## Rattus norvegicus Edem2 alpha-1,2-Mannosidase [Q6AYI8]

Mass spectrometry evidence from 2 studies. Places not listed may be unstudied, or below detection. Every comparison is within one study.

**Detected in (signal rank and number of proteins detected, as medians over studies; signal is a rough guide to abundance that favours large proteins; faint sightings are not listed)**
• INS-1E cells; no. 5900 of 10000 (1 study)

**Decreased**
• thapsigargin 200 nM (16 h) vs untreated, in rat INS-1E insulinoma cells: 2.8-fold (n=2)
• thapsigargin 200 nM (24 h) vs untreated, in rat INS-1E insulinoma cells: 2.9-fold (n=2)

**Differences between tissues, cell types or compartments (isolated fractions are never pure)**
• membrane fraction vs total lysate, in Rattus norvegicus INS-1E cells: 1.7-fold higher (n=3)